## Beta-glucosidase_ chloroplastic (ZEAMMB73_Zm00001d023994) in Zea mays

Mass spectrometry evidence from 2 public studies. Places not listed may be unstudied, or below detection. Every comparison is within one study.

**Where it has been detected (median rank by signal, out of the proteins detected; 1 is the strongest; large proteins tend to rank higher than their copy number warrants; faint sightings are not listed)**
- callus; rank 570 of 1400 (1 study)

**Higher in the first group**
- callus induced in culture from immature zygotic embryos of maize Tuxpeño VS-535 vs immature zygotic embryos of maize Tuxpeño VS-535 | callus induced from immature embryo (one month) vs immature embryo | quantified only in Callus from immature (n=3)
- callus induced in culture from mature zygotic embryos of maize Tuxpeño VS-535 vs mature zygotic embryos of maize Tuxpeño VS-535 | callus induced from mature embryo (one month) vs mature embryo | quantified only in Callus from mature (n=3)
- leaves of popcorn (Zea mays) inbred plants at V4 stage inoculated with Bipolaris maydis | SLB-resistant line L66 vs susceptible line L51, 4 days after B. maydis inoculation | quantified only in resistant 4 days (n=3)